Protein content of liver microsomes from saline-injected male Wistar rats [1-450 of 5400]

Livers from adult male Wistar rats given daily saline injections into the abdominal cavity for 10 days were perfused, and a microsomal fraction was prepared by differential ultracentrifugation. Microsomes are mainly fragments of endoplasmic reticulum, rough ER carrying ribosomes among them, so the drug-metabolising and glucuronidating enzymes of the liver are enriched here. These animals serve as the untreated reference for a study of chronic psychoactive drug exposure.

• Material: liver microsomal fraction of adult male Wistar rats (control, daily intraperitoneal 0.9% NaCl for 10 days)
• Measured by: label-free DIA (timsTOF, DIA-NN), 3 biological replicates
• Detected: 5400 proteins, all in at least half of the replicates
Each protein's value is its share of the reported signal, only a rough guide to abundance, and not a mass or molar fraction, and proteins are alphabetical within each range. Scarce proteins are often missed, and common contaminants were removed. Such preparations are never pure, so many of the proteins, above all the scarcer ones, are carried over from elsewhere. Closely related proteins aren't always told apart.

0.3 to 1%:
symbol	protein_name	usual_location
AABR07007121.1	60S ribosomal protein L7a	
Atp5f1a	ATP synthase F(1) complex subunit alpha, mitochondrial	mitochondrion and cell membrane
Atp5f1b	ATP synthase subunit beta	
Atp5mg	ATP synthase F(0) complex subunit g, mitochondrial	mitochondrion
Bdh1	D-beta-hydroxybutyrate dehydrogenase, mitochondrial	mitochondrion
Bhmt	Betaine--homocysteine S-methyltransferase 1	cytoplasm and cytosol
Ces1d	Carboxylic ester hydrolase	
Ces1f	Liver carboxylesterase 1F	lipid droplet and cytoplasm
Cltc	Clathrin heavy chain	
Cyb5a	Cytochrome b5	endoplasmic reticulum and microsome membrane
Cyp2c11	Cytochrome P450 2C11	endoplasmic reticulum and microsome membrane
Cyp2d4	Cytochrome P450 2D4	endoplasmic reticulum and microsome membrane
Ephx1	Epoxide hydrolase 1	microsome membrane and endoplasmic reticulum
H4c2	Histone H4	nucleus and chromosome
Hsd11b1	11-beta-hydroxysteroid dehydrogenase 1	endoplasmic reticulum
Hspa5	Endoplasmic reticulum chaperone BiP	endoplasmic reticulum and melanosome
LOC108351936	Large ribosomal subunit protein eL30	
LOC134478834	UDP-glucuronosyltransferase	
LOC297756	40S ribosomal protein S8	
Mgst1	Microsomal glutathione S-transferase 1	
Mup5	Lipocalin/cytosolic fatty-acid binding domain-containing protein	
Myl6	Myosin light polypeptide 6	
P4hb	Protein disulfide-isomerase	endoplasmic reticulum and melanosome
Psmb2	Proteasome subunit beta type-2	cytoplasm and nucleus
Rdh7	Retinol dehydrogenase 7	microsome and endoplasmic reticulum
Rpl10a	Large ribosomal subunit protein uL1	cytoplasm
Rpl12	Large ribosomal subunit protein uL11	cytoplasm
Rpl13a	Large ribosomal subunit protein uL13	cytoplasm
Rpl14	Large ribosomal subunit protein eL14	cytoplasm
Rpl17	Large ribosomal subunit protein uL22	cytoplasm
Rpl18a	Large ribosomal subunit protein eL20	cytoplasm
Rpl21l2	60S ribosomal protein L21	
Rpl3	Large ribosomal subunit protein uL3	nucleus and nucleolus
Rpl4	Large ribosomal subunit protein uL4	
Rpl6	Large ribosomal subunit protein eL6	cytoplasm and cytosol
Rpl7	Large ribosomal subunit protein uL30	cytoplasm
Rpl8	Large ribosomal subunit protein uL2	cytoplasm
Rplp2	Large ribosomal subunit protein P2	
Rps16	Small ribosomal subunit protein uS9	cytoplasm and nucleus
Rps18	Small ribosomal subunit protein uS13	cytoplasm
Rps2-ps42	Small ribosomal subunit protein uS5	
Rps24	Small ribosomal subunit protein eS24	cytoplasm and nucleus
Rps9	Small ribosomal subunit protein uS4	cytoplasm and nucleus
Slc27a5	Long-chain fatty acid transport protein 5	endoplasmic reticulum and microsome
Tf	Serotransferrin	secreted
Tubb6	Tubulin beta chain	
Ugt2b15	UDP-glucuronosyltransferase 2B15	endoplasmic reticulum
Ugt2b37	UDP-glucuronosyltransferase	
Vcp	Transitional endoplasmic reticulum ATPase	cytoplasm and cytosol
Ybx1	Y-box-binding protein 1	cytoplasm and nucleus

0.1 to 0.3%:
symbol	protein_name	usual_location
A0ABK0L4F3	Large ribosomal subunit protein uL22	
A1m	Alpha-1-macroglobulin	secreted
AABR07021573.2	Uncharacterized protein	
AABR07025010.1	glyceraldehyde-3-phosphate dehydrogenase (phosphorylating)	
AABR07048397.1	RRM domain-containing protein	
AC114845.1	UDP-glucuronosyltransferase	
AC136661.1	Small ribosomal subunit protein uS5	
Acly	ATP-citrate synthase	
Acox3	Acyl-coenzyme A oxidase	
Acsl1	Long-chain-fatty-acid--CoA ligase 1	mitochondrion and peroxisome
Acsl5	Long-chain-fatty-acid--CoA ligase 5	mitochondrion and endoplasmic reticulum
Actbl2	Actin, beta-like 2	
Actg1/Actb	Actin, cytoplasmic 2	cytoplasm and cytoskeleton
Adh1	Alcohol dehydrogenase 1	cytoplasm
Akr1c9	3-alpha-hydroxysteroid dehydrogenase	cytoplasm
Alb	Albumin	secreted
Aldh3a2	Aldehyde dehydrogenase family 3 member A2	
Aldob	Fructose-bisphosphate aldolase	
Asgr1	Asialoglycoprotein receptor 1	membrane
Atp2a2	Sarcoplasmic/endoplasmic reticulum calcium ATPase 2	endoplasmic reticulum and sarcoplasmic reticulum membrane
Atp5f1d	ATP synthase F(1) complex subunit delta, mitochondrial	
Atp5pf	ATP synthase peripheral stalk subunit F6, mitochondrial	mitochondrion
Atp5po	ATP synthase peripheral stalk subunit OSCP, mitochondrial	mitochondrion
Ca3	Carbonic anhydrase 3	cytoplasm
Calr	Calreticulin	endoplasmic reticulum and cytoplasm
Canx	Calnexin	endoplasmic reticulum and mitochondrion
Cat	Catalase	peroxisome
Ces1dl1	Carboxylic ester hydrolase	
Chdh	Choline dehydrogenase, mitochondrial	mitochondrion
Cox5a	Cytochrome c oxidase subunit 5A, mitochondrial	mitochondrion
Cox6b1	Cytochrome c oxidase subunit 6B1	
Cps1	Carbamoyl-phosphate synthase [ammonia], mitochondrial	mitochondrion and nucleus
Cyb5r3	NADH-cytochrome b5 reductase 3	endoplasmic reticulum and mitochondrion
Cycs	Cytochrome c, somatic	mitochondrion
Cyp2a1	Cytochrome P450 2A1	endoplasmic reticulum and microsome membrane
Cyp2a2	Cytochrome P450 2A2	endoplasmic reticulum and microsome membrane
Cyp2b3	Cytochrome P450 2B3	endoplasmic reticulum and microsome membrane
Cyp2c23	Cytochrome P450 2C23	endoplasmic reticulum and microsome membrane
Cyp2c6	unspecific monooxygenase	
Cyp2c6-ps2	unspecific monooxygenase	
Cyp2c70	Cytochrome P450 2C70	endoplasmic reticulum and microsome membrane
Cyp2c7l1	unspecific monooxygenase	
Cyp2d1	Cytochrome P450 2D1	endoplasmic reticulum and microsome membrane
Cyp2d26	Cytochrome P450 2D26	endoplasmic reticulum and microsome membrane
Cyp2d3	Cytochrome P450 2D3	endoplasmic reticulum and microsome membrane
Cyp2d5	Cytochrome P450	
Cyp2s1	Cytochrome P450	
Cyp3a18	Cytochrome P450 3A18	endoplasmic reticulum and microsome membrane
Cyp3a2	Cytochrome P450 3A2	endoplasmic reticulum and microsome membrane
Cyp4a14	Cytochrome P450 4A14	endoplasmic reticulum and microsome membrane
Cyp4a2	Cytochrome P450 4A2	endoplasmic reticulum and microsome membrane
Dbi	Acyl-CoA-binding protein	endoplasmic reticulum and Golgi
Dbt	Dihydrolipoamide acetyltransferase component of pyruvate dehydrogenase complex	
Ddost	Dolichyl-diphosphooligosaccharide--protein glycosyltransferase 48 kDa subunit	endoplasmic reticulum
Dlat	Dihydrolipoyllysine-residue acetyltransferase component of pyruvate dehydrogenase complex, mitochondrial	mitochondrion
Dlst	Dihydrolipoyllysine-residue succinyltransferase component of 2-oxoglutarate dehydrogenase complex, mitochondrial	mitochondrion and nucleus
ENSRNOG00000063280	Small ribosomal subunit protein uS5 C-terminal domain-containing protein	
ENSRNOG00000066901	Histone H2B	
ENSRNOG00000070681	60S ribosomal protein L7a	
Etfdh	Electron transfer flavoprotein-ubiquinone oxidoreductase, mitochondrial	mitochondrion
Fabp1	Fatty acid-binding protein, liver	cytoplasm
Fah	Fumarylacetoacetase	
Fasn	Fatty acid synthase	cytoplasm and melanosome
Fmo1	Flavin-containing monooxygenase 1	endoplasmic reticulum
Fmo3	Flavin-containing monooxygenase 3	microsome membrane and endoplasmic reticulum
Ftl1	Ferritin light chain 1	cytoplasmic vesicle and autophagosome
Gapdh	Glyceraldehyde-3-phosphate dehydrogenase	cytoplasm and cytosol
Glud1	Glutamate dehydrogenase 1, mitochondrial	mitochondrion and endoplasmic reticulum
Glul	Glutamine synthetase	cytoplasm and cytosol
Gstm1	Glutathione S-transferase Mu 1	cytoplasm
Gstm2	Glutathione S-transferase Mu 2	cytoplasm
Gstm7	Glutathione S-transferase Mu 7	cytoplasm
Gulo	L-gulonolactone oxidase	microsome membrane and endoplasmic reticulum
H1-4	Histone H1.4	nucleus and chromosome
H2ac18	Histone H2A type 2-A	nucleus and chromosome
Hadha	Trifunctional enzyme subunit alpha, mitochondrial	mitochondrion
Helz2	3'-5' exoribonuclease HELZ2	
Hnrnpa1	Heterogeneous nuclear ribonucleoprotein A1	nucleus and cytoplasm
Hnrnpa2b1	Heterogeneous nuclear ribonucleoproteins A2/B1	
Hnrnpab	Heterogeneous nuclear ribonucleoprotein A/B	
Hnrnpd	Heterogeneous nuclear ribonucleoprotein D0	nucleus and cytoplasm
Hnrnpf	Heterogeneous nuclear ribonucleoprotein F	nucleus and nucleoplasm
Hnrnph1	Heterogeneous nuclear ribonucleoprotein H2	
Hnrnpu	Heterogeneous nuclear ribonucleoprotein U	nucleus and chromosome
Hp	Haptoglobin	secreted
Hpx	Hemopexin	secreted
Hsc70-ps1	Heat shock cognate protein 70, pseudogene 1	
Hsd17b11	Estradiol 17-beta-dehydrogenase 11	endoplasmic reticulum and lipid droplet
Hsd17b12	Very-long-chain 3-oxoacyl-CoA reductase	endoplasmic reticulum
Hsd3b5	NADPH-dependent 3-keto-steroid reductase Hsd3b5	endoplasmic reticulum and mitochondrion
Hsp90b1	Endoplasmin	endoplasmic reticulum and sarcoplasmic reticulum lumen
Hspa2	Heat shock-related 70 kDa protein 2	cytoplasm and cytoskeleton
Hspa8-ps23	Heat shock protein family A (Hsp70) member 8, pseudogene 23	
Hyou1	Hypoxia up-regulated protein 1	
Ighm	Immunoglobulin heavy constant epsilon	
Ldha	L-lactate dehydrogenase A chain	cytoplasm
Ldhb	L-lactate dehydrogenase B chain	cytoplasm and mitochondrion
Lman1	Protein ERGIC-53	endoplasmic reticulum and Golgi
LOC120093108	Dehydrogenase/reductase SDR family member 7-like	
LOC120098584	unspecific monooxygenase	
Lss	Lanosterol synthase	endoplasmic reticulum
Mt-co2	Cytochrome c oxidase subunit 2	mitochondrion
Mttp	Microsomal triglyceride transfer protein large subunit	endoplasmic reticulum and Golgi
Mug1	Murinoglobulin-1	secreted
Mvp	Major vault protein	
Ncl	Nucleolin	nucleus and nucleolus
Ndufab1	Acyl carrier protein	
Ndufs6	NADH dehydrogenase [ubiquinone] iron-sulfur protein 6, mitochondrial	
Nme1	Nucleoside diphosphate kinase A	cytoplasm and nucleus
Nme2	Nucleoside diphosphate kinase B	cytoplasm and cell projection
Nsdhl	Sterol-4-alpha-carboxylate 3-dehydrogenase, decarboxylating	endoplasmic reticulum and lipid droplet
Nucb2	Nucleobindin-2	Golgi and endoplasmic reticulum
Obp3	Alpha-2u globulin PGCL4	
P11517	Hemoglobin subunit beta-2	
P81828	Urinary protein 2	secreted
Pabpc1	Polyadenylate-binding protein 1	cytoplasm and stress granule
Pdia3	Protein disulfide-isomerase A3	endoplasmic reticulum and melanosome
Pdia4	Protein disulfide-isomerase A4	
Pdia6	Protein disulfide-isomerase A6	endoplasmic reticulum and cell membrane
Pgrmc1	Membrane-associated progesterone receptor component 1	microsome membrane and smooth endoplasmic reticulum membrane
Pon1	Serum paraoxonase/arylesterase 1	secreted and extracellular space
Pon3	Serum paraoxonase/lactonase 3	secreted and extracellular space
Por	NADPH--cytochrome P450 reductase	endoplasmic reticulum
Ppib	Peptidyl-prolyl cis-trans isomerase B	endoplasmic reticulum and melanosome
Prdx4	Peroxiredoxin-4	cytoplasm and endoplasmic reticulum
Psma1	Proteasome subunit alpha type-1	cytoplasm and nucleus
Psma2	Proteasome subunit alpha type-2	cytoplasm and nucleus
Psma4	Proteasome subunit alpha type-4	cytoplasm and nucleus
Psma5	Proteasome subunit alpha type	
Psma6	Proteasome subunit alpha type-6	cytoplasm and nucleus
Psmb1	Proteasome subunit beta	
Psmb3	Proteasome subunit beta type-3	cytoplasm and nucleus
Psmb6	Proteasome subunit beta type-6	cytoplasm and nucleus
Pura	Purine rich element binding protein A	
Pygl	Glycogen phosphorylase, liver form	cytoplasm and cytosol
Rdh16	Retinol dehydrogenase 16	microsome membrane and endoplasmic reticulum
Retsat	All-trans-retinol 13,14-reductase	
Rgn	Regucalcin	cytoplasm
Rida	2-iminobutanoate/2-iminopropanoate deaminase	cytoplasm and nucleus
Rpl13	Large ribosomal subunit protein eL13	cytoplasm
Rpl15l3	Ribosomal protein L15	
Rpl18	Large ribosomal subunit protein eL18	cytoplasm and cytosol
Rpl19	Large ribosomal subunit protein eL19	cytoplasm
Rpl23	Large ribosomal subunit protein uL14	cytoplasm
Rpl23a	Large ribosomal subunit protein uL23	cytoplasm and nucleus
Rpl27	Large ribosomal subunit protein eL27	cytoplasm and cytosol
Rpl27a	Large ribosomal subunit protein uL15	cytoplasm
Rpl27al7	Large ribosomal subunit protein uL15	
Rpl30l1	Large ribosomal subunit protein eL30	
Rpl31	Large ribosomal subunit protein eL31	cytoplasm
Rpl32	Large ribosomal subunit protein eL32	cytoplasm
Rpl37al2	Ribosomal protein L37A like 2	
Rpl39	Large ribosomal subunit protein eL39	cytoplasm
Rplp0	Large ribosomal subunit protein uL10	nucleus and cytoplasm
Rpn1	Dolichyl-diphosphooligosaccharide--protein glycosyltransferase subunit 1	
Rpn2	Dolichyl-diphosphooligosaccharide--protein glycosyltransferase subunit 2	endoplasmic reticulum
Rps10	Small ribosomal subunit protein eS10	cytoplasm and nucleus
Rps11	Small ribosomal subunit protein uS17	cytoplasm and nucleus
Rps13	Small ribosomal subunit protein uS15	cytoplasm and nucleus
Rps14	Small ribosomal subunit protein uS11	cytoplasm and nucleus
Rps15	Small ribosomal subunit protein uS19	cytoplasm
Rps15a-ps9	Small ribosomal subunit protein uS8	
Rps18l3	Small ribosomal subunit protein uS13	
Rps19	Small ribosomal subunit protein eS19	cytoplasm and nucleus
Rps26l4	40S ribosomal protein S26	
Rps27a-ps28	Ubiquitin-ribosomal protein eS31 fusion protein	
Rps27l	Small ribosomal subunit protein eS27-like	
Rps3	Small ribosomal subunit protein uS3	cytoplasm and nucleus
Rps3a	Small ribosomal subunit protein eS1	cytoplasm and nucleus
Rps4x	Small ribosomal subunit protein eS4	cytoplasm and nucleus
Rps5	Small ribosomal subunit protein uS7	
Rps6	Small ribosomal subunit protein eS6	cytoplasm and nucleus
Rps8	Small ribosomal subunit protein eS8	cytoplasm and membrane
Rrbp1	Ribosome-binding protein 1	
Sdha	Succinate dehydrogenase [ubiquinone] flavoprotein subunit, mitochondrial	mitochondrion
Sdhb	Succinate dehydrogenase [ubiquinone] iron-sulfur subunit, mitochondrial	mitochondrion
Slc25a13	Electrogenic aspartate/glutamate antiporter SLC25A13, mitochondrial	mitochondrion
Slc25a5	ADP/ATP translocase 2	mitochondrion and membrane
Slc27a2	Long-chain fatty acid transport protein 2	endoplasmic reticulum and peroxisome
Snrpd3	Small nuclear ribonucleoprotein Sm D3	
Snrpe	Small nuclear ribonucleoprotein E	
Sod1	Superoxide dismutase [Cu-Zn]	cytoplasm and nucleus
Srsf3	Serine and arginine rich splicing factor 3	
Surf4	Surfeit locus protein 1	
Tecr	Very-long-chain enoyl-CoA reductase	endoplasmic reticulum
Tmed10	Transmembrane emp24 domain-containing protein 10	endoplasmic reticulum and Golgi
Tmed7	Transmembrane emp24 domain-containing protein 7	endoplasmic reticulum and Golgi
Tmed9	Transmembrane emp24 domain-containing protein 9	endoplasmic reticulum and Golgi
Tmt1b	Thiol S-methyltransferase TMT1B	endoplasmic reticulum and lipid droplet
Tra2b	Transformer-2 protein homolog beta	nucleus
Tuba1c	Tubulin alpha chain	
Tuba4a	Tubulin alpha-4A chain	cytoplasm and cytoskeleton
Tubb1	Tubulin beta chain	
Tubb2a	Tubulin beta chain	
Tubb3	Tubulin beta-3 chain	cytoplasm and cytoskeleton
Tubb4a	Tubulin beta chain	
Tubb5	Tubulin beta-5 chain	cytoplasm and cytoskeleton
Ubc	Ubiquitin C	
Ugt1a1	UDP-glucuronosyltransferase 1A1	endoplasmic reticulum
Ugt1a5	UDP-glucuronosyltransferase	
Ugt1a7	UDP-glucuronosyltransferase 1A7	endoplasmic reticulum
Ugt2b1	UDP-glucuronosyltransferase 2B1	endoplasmic reticulum
Ugt2b17	UDP-glucuronosyltransferase 2B17	endoplasmic reticulum
Uqcrc1	Cytochrome b-c1 complex subunit 1, mitochondrial	mitochondrion
Uqcrc2	Cytochrome b-c1 complex subunit 2, mitochondrial	mitochondrion
Ybx3	Y-box-binding protein 3	cytoplasm and nucleus
Zfp394	ATP synthase membrane subunit f	

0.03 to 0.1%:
gene_name	protein	usual_location
A1i3	Alpha-1-inhibitor 3	secreted
AABR07060872.1	Ig-like domain-containing protein	
Aadac	Arylacetamide deacetylase	endoplasmic reticulum and microsome membrane
Abca6	ATP binding cassette subfamily A member 6	
Abhd14b	Putative protein-lysine deacylase ABHD14B	cytoplasm and nucleus
Acaa2	Acetyl-CoA acyltransferase 2	
Acsl3	Fatty acid CoA ligase Acsl3	mitochondrion and peroxisome
Actg2	Actin, gamma-enteric smooth muscle	cytoplasm and cytoskeleton
Agl	Glycogen debranching enzyme	
Ahcy	Adenosylhomocysteinase	cytoplasm and melanosome
Ahsg	Alpha-2-HS-glycoprotein	
Alad	Delta-aminolevulinic acid dehydratase	cytoplasm and cytosol
Aldh1l1	Cytosolic 10-formyltetrahydrofolate dehydrogenase	cytoplasm and cytosol
Aldh2	Aldehyde dehydrogenase, mitochondrial	mitochondrion
Aldh7a1	Alpha-aminoadipic semialdehyde dehydrogenase	cytoplasm and cytosol
Aldh8a1	2-aminomuconic semialdehyde dehydrogenase	
Apmap	Adipocyte plasma membrane-associated protein	
Apoe	Apolipoprotein E	secreted and extracellular space
Arg1	Arginase-1	cytoplasm and cytoplasmic granule
Asgr2	Asialoglycoprotein receptor 2	membrane
Ass1	Argininosuccinate synthase	cytoplasm and cytosol
Atl3	Atlastin GTPase 3	
Atp5f1c	ATP synthase F(1) complex subunit gamma, mitochondrial	mitochondrion
Atp5pb	ATP synthase peripheral stalk subunit b, mitochondrial	mitochondrion
Atp5pd	ATP synthase peripheral stalk subunit d, mitochondrial	mitochondrion
Atp9b	Probable phospholipid-transporting ATPase IIB	Golgi
Baat	Bile acid-CoA:amino acid N-acyltransferase	peroxisome and cytoplasm
C3	Complement C3	
Ces2h	Carboxylic ester hydrolase	
Cfi	Complement factor I	secreted and extracellular space
Comt	Catechol O-methyltransferase	cytoplasm and cell membrane
Cox4i1	Cytochrome c oxidase subunit 4	
Cox5b	Cytochrome c oxidase subunit 5B, mitochondrial	mitochondrion
Cp	Ceruloplasmin	
Cpt1a	Carnitine O-palmitoyltransferase 1, liver isoform	mitochondrion
Crp	C-reactive protein	secreted
Cth	Cystathionine gamma-lyase	
Cyp1a2	Cytochrome P450 1A2	endoplasmic reticulum and microsome membrane
Cyp27a1	Sterol 26-hydroxylase, mitochondrial	mitochondrion
Cyp2c55	Cytochrome P450	
Cyp2e1	Cytochrome P450 2E1	endoplasmic reticulum and microsome membrane
Cyp4a10	Cytochrome P450 4A10	endoplasmic reticulum and microsome membrane
Cyp4f1	Cytochrome P450, family 4, subfamily f, polypeptide 1	
Cyp51a1	Lanosterol 14-alpha demethylase	endoplasmic reticulum and microsome membrane
Ddt	D-dopachrome decarboxylase	cytoplasm
Dhcr7	7-dehydrocholesterol reductase	endoplasmic reticulum
Dhrs7	Dehydrogenase/reductase 7	
Dhrs7l1	Dehydrogenase/reductase (SDR family) member 7	
Dld	Dihydrolipoyl dehydrogenase, mitochondrial	mitochondrion and nucleus
Dnajb11	DnaJ homolog subfamily B member 11	endoplasmic reticulum
Dnpep	Aspartyl aminopeptidase	
Echs1	Enoyl-CoA hydratase, mitochondrial	mitochondrion
Eci1	Enoyl-CoA delta isomerase 1, mitochondrial	mitochondrion
Eef1a1	Elongation factor 1-alpha 1	cytoplasm and nucleus
Entpd5	Ectonucleoside triphosphate diphosphohydrolase 5	endoplasmic reticulum and secreted
Erp29	Endoplasmic reticulum resident protein 29	endoplasmic reticulum and melanosome
Erp44	Endoplasmic reticulum protein 44	
Ewsr1	RNA-binding protein EWS	
Faah	Fatty-acid amide hydrolase 1	endoplasmic reticulum and Golgi
Fabp7	Fatty acid-binding protein, brain	cytoplasm
Fau	Small ribosomal subunit protein eS30	
Fbp1	Fructose-1,6-bisphosphatase 1	
Fdft1	Squalene synthase	endoplasmic reticulum
Fga	Fibrinogen alpha chain	
Fgg	Fibrinogen gamma chain	secreted
Fmo5	Flavin-containing monooxygenase 5	microsome membrane and endoplasmic reticulum
Ftcd	Formimidoyltransferase-cyclodeaminase	cytoplasm and cytosol
Fus	Fus RNA binding protein	
Ganab	Glucosidase II alpha subunit	
Gbf1	Golgi brefeldin A resistant guanine nucleotide exchange factor 1	
Gpd1	Glycerol-3-phosphate dehydrogenase [NAD(+)], cytoplasmic	cytoplasm
Gsta1	Glutathione S-transferase alpha-1	cytoplasm
H1-5	Histone H1.5	nucleus and chromosome
H2ax	Histone H2A	
H6pd	GDH/6PGL endoplasmic bifunctional protein	
Hacd3	Very-long-chain (3R)-3-hydroxyacyl-CoA dehydratase	
Hadhb	Trifunctional enzyme subunit beta, mitochondrial	mitochondrion and endoplasmic reticulum
Hao2	2-Hydroxyacid oxidase 2	peroxisome
Hba-a1	Hemoglobin alpha, adult chain 3	
Hgd	Homogentisate 1,2-dioxygenase	
Hmgcs2	Hydroxymethylglutaryl-CoA synthase, mitochondrial	mitochondrion
Hnrnpa3	Heterogeneous nuclear ribonucleoprotein A3	nucleus
Hnrnpc	Heterogeneous nuclear ribonucleoprotein C	nucleus
Hnrnpk	Heterogeneous nuclear ribonucleoprotein K	
Hsd17b13	17-beta-hydroxysteroid dehydrogenase 13	lipid droplet and endoplasmic reticulum
Hsd17b2	Estradiol 17-beta-dehydrogenase 2	endoplasmic reticulum
Hsd17b4	Peroxisomal multifunctional enzyme type 2	peroxisome
Hspa1l	Heat shock 70 kDa protein 1-like	
Hspa9	Stress-70 protein, mitochondrial	mitochondrion and nucleus
Jchain	Joining chain of multimeric IgA and IgM	
Khk	Ketohexokinase	
Lactb	Serine beta-lactamase-like protein LACTB, mitochondrial	
Lamp2	Lysosome-associated membrane glycoprotein 2	
Lap3	Cytosol aminopeptidase	cytoplasm
Lman2	Lectin, mannose-binding 2	
LOC134480579	Large ribosomal subunit protein eL21	
LOC134480898	Glyceraldehyde-3-phosphate dehydrogenase	
LOC134483817	60S ribosomal protein L7a	
LOC134485234	unspecific monooxygenase	
Lrp1	Prolow-density lipoprotein receptor-related protein 1	cell membrane and membrane
Lrrc59	Leucine-rich repeat-containing protein 59	microsome membrane and endoplasmic reticulum
Lta4h	Leukotriene A-4 hydrolase	cytoplasm
M6pr	Cation-dependent mannose-6-phosphate receptor	lysosome
Man1a1	alpha-1,2-Mannosidase	
Mpc2	Mitochondrial pyruvate carrier 2	mitochondrion
Mtarc1	Mitochondrial amidoxime reducing component 1	
Mug6	C3 and PZP-like, alpha-2-macroglobulin domain containing 8	
Mybbp1a	Myb-binding protein 1A	nucleus and nucleolus
Ndufa10l1	NADH dehydrogenase [ubiquinone] 1 alpha subcomplex subunit 10, mitochondrial	
Ndufa4	Cytochrome c oxidase subunit NDUFA4	
Ndufs1	NADH-ubiquinone oxidoreductase 75 kDa subunit, mitochondrial	mitochondrion
Ndufs3	NADH dehydrogenase [ubiquinone] iron-sulfur protein 3, mitochondrial	
Ndufs4	NADH dehydrogenase [ubiquinone] iron-sulfur protein 4, mitochondrial	mitochondrion
Ndufs8	NADH dehydrogenase [ubiquinone] iron-sulfur protein 8, mitochondrial	
Ndufv1	NADH dehydrogenase [ubiquinone] flavoprotein 1, mitochondrial	
Ndufv2	NADH dehydrogenase [ubiquinone] flavoprotein 2, mitochondrial	mitochondrion
Nucb1	Nucleobindin-1	Golgi and cytoplasm
Ostc	Oligosaccharyltransferase complex subunit OSTC	endoplasmic reticulum and membrane
Otc	Ornithine transcarbamylase, mitochondrial	mitochondrion
Pcbp1	Poly(rC) binding protein 1	
Pdha1	Pyruvate dehydrogenase E1 component subunit alpha, somatic form, mitochondrial	mitochondrion
Pdhb	Pyruvate dehydrogenase E1 component subunit beta, mitochondrial	mitochondrion
Pgk1	Phosphoglycerate kinase 1	cytoplasm and cytosol
Pgrmc2	Membrane-associated progesterone receptor component 2	membrane and nucleus
Phb1	Prohibitin 1	mitochondrion and nucleus
Phb2	Prohibitin-2	mitochondrion and cytoplasm
Pklr	Pyruvate kinase PKLR	
Ppia	Peptidyl-prolyl cis-trans isomerase A	cytoplasm and secreted
Prxl2a	Peroxiredoxin-like 2A	cytoplasm and secreted
Psma3	Proteasome subunit alpha type-3	cytoplasm and nucleus
Psma7	Proteasome subunit alpha type-7	cytoplasm and nucleus
Psmb10	Proteasome subunit beta type-10	cytoplasm and nucleus
Psmb4	Proteasome subunit beta type-4	
Psmb5	Proteasome subunit beta	
Psmb8	Proteasome subunit beta type-8	cytoplasm and nucleus
Psmc4	26S proteasome regulatory subunit 6B	cytoplasm and nucleus
Psmd1	26S proteasome non-ATPase regulatory subunit 1	
Psmd2	26S proteasome non-ATPase regulatory subunit 2	
Rab1a	small monomeric GTPase	
Rab33b	small monomeric GTPase	
Rab7a	Ras-related protein Rab-7a	cytoplasmic vesicle and phagosome membrane
Rdx	Radixin	
Reep6	Receptor expression-enhancing protein 6	endoplasmic reticulum and cytoplasmic vesicle
Rer1	Protein RER1	Golgi
Rpl10-ps14	Ribosomal protein L10, pseudogene 14	
Rpl10l	Ribosomal protein L10 like	
Rpl11	Large ribosomal subunit protein uL5	nucleus and nucleolus
Rpl15	Large ribosomal subunit protein eL15	cytoplasm
Rpl24	Large ribosomal subunit protein eL24	cytoplasm
Rpl34	Large ribosomal subunit protein eL34	cytoplasm and cytosol
Rpl35	Large ribosomal subunit protein uL29	cytoplasm
Rpl36	60S ribosomal protein L36	
Rpl5	Large ribosomal subunit protein uL18	cytoplasm and nucleus
Rpl9	Large ribosomal subunit protein uL6	cytoplasm
Rps17	Small ribosomal subunit protein eS17	cytoplasm and nucleus
Rps28	Small ribosomal subunit protein eS28	cytoplasm and cytosol
Rpsa	Small ribosomal subunit protein uS2	cell membrane and cytoplasm
Sacm1l	Phosphatidylinositol-3-phosphatase SAC1	endoplasmic reticulum and Golgi
Scamp3	Secretory carrier-associated membrane protein	
Serpina1	Alpha-1-antiproteinase	secreted
Slc25a1	Tricarboxylate transport protein, mitochondrial	mitochondrion
Slc25a3	Solute carrier family 25 member 3	mitochondrion
Snrnp200	U5 small nuclear ribonucleoprotein 200 kDa helicase	nucleus
Sord	Sorbitol dehydrogenase	mitochondrion and cell projection
Srd5a1	3-oxo-5-alpha-steroid 4-dehydrogenase 1	microsome membrane and endoplasmic reticulum
Srpra	Signal recognition particle receptor subunit alpha	
Srsf1	Serine/arginine-rich splicing factor 1	
Srsf7	Serine and arginine rich splicing factor 7	
Ssb	Small RNA binding exonuclease protection factor La	
Ssr4	Translocon-associated protein subunit delta	endoplasmic reticulum
Sult1e1	Sulfotransferase 1E1	cytoplasm and cytosol
Syncrip	Heterogeneous nuclear ribonucleoprotein Q	
Tkt	Transketolase	
Tm9sf2	Transmembrane 9 superfamily member 2	endosome membrane and Golgi
Tmco1	Calcium load-activated calcium channel	endoplasmic reticulum and Golgi
Tmem167a	Protein kish	
Tmem205	Transmembrane protein 205	
Tmt1a	Thiol methyltransferase 1A	
Tnpo1	Transportin-1	
Ttr	Transthyretin	secreted
Txn	Thioredoxin	nucleus and cytoplasm
Txndc5	protein disulfide-isomerase	
Ugp2	UTP--glucose-1-phosphate uridylyltransferase	
Ugt1a6a	UDP-glucuronosyltransferase	
Ugt2a3	UDP glucuronosyltransferase family 2 member A3	
Ugt2b	UDP-glucuronosyltransferase 2B2	microsome membrane and endoplasmic reticulum
Ugt2b34	UDP-glucuronosyltransferase	
Ugt2b35	UDP-glucuronosyltransferase	
Upb1	Beta-ureidopropionase	cytoplasm
Uqcrb	Cytochrome b-c1 complex subunit 7	
Vdac1	Non-selective voltage-gated ion channel VDAC1	mitochondrion and cell membrane
Vkorc1	Vitamin K epoxide reductase complex subunit 1	endoplasmic reticulum
Vtn	Aa1018	

Endoplasmic reticulum enzymes dominate the top of the list: cytochrome P450s (Cyp2c11, Cyp2d4), UDP-glucuronosyltransferases, microsomal glutathione S-transferase 1, carboxylesterases, epoxide hydrolase 1, cytochrome b5, protein disulfide-isomerase and BiP. The many ribosomal proteins come from rough ER. Mitochondrial ATP synthase subunits and Bdh1 show that mitochondrial membranes carry over into this crude fraction.